IDH2, Isocitrate dehydrogenase [NADP], mitochondrial, Macaca fascicularis

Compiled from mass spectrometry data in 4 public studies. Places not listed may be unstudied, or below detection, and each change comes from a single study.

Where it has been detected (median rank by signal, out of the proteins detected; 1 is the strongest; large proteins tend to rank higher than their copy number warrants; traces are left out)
cerebral cortex	#100 of 5300 (1 study)
spinal cord	#190 of 5200 (1 study)
liver	#240 of 4300 (1 study)
sperm	#590 of 1500 (1 study)

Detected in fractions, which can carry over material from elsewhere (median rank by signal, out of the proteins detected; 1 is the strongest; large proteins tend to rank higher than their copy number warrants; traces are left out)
cerebral cortex, synaptosomes	#54 of 7900 (1 study)